PC O-44:5

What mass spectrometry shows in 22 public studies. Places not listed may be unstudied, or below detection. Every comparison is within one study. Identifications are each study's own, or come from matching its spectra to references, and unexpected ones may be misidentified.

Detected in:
  blood serum (Homo sapiens); 5 studies
  liver (Mus musculus); 3 studies
  blood plasma (Homo sapiens); 2 studies
  blood plasma (Mus musculus); 2 studies
  blood serum (Rattus norvegicus); 2 studies
  blood serum (Bos taurus); 1 study
  HEK293 cells (Homo sapiens); 1 study
  urine (Homo sapiens); 1 study
  BT-549 cells (Homo sapiens); 1 study
  melanoma xenograft tumor (Homo sapiens with Mus musculus); 1 study
  induced pluripotent stem cells (Homo sapiens); 1 study
  pluripotent stem cells (Homo sapiens); 1 study
  definitive endoderm (Homo sapiens); 1 study
  anterior foregut endoderm (Homo sapiens); 1 study
  lung progenitor cells (Homo sapiens); 1 study
  A375 cells (Homo sapiens); 1 study
  MIA PaCa-2 cells (Homo sapiens); 1 study
  blood (Homo sapiens); 1 study
  brain (Mus musculus); 1 study
  small intestine (Mus musculus); 1 study
  blood serum (Mus musculus); 1 study
  blood plasma (Rattus norvegicus); 1 study

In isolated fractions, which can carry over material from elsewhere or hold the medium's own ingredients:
  endometrial mesenchymal stem cells, culture medium (Homo sapiens); 1 study

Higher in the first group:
  plasma of mice bearing WM3311 human melanoma xenografts | LCT-MCT ketogenic diet vs control diet | 1.6× (n=10)
  plasma of mice bearing WM47 human melanoma xenografts | LCT-MCT ketogenic diet vs control diet | 1.5× (n=7)

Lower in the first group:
  small intestine of 8-10 week old male C57BL/6J mice | Fads2 knockout vs wild type | 5.9× (n=3)